## APZ42_028034 Ribonucloprotein, Daphnia magna [A0A0P6HJL6]

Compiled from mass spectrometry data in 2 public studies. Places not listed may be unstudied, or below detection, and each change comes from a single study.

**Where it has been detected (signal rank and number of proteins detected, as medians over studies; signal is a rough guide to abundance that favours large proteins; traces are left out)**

* gut  rank 420 of 5000 (1 study)
* whole body  rank 430 of 4400 (1 study)
* whole organism  rank 750 of 2300 (1 study)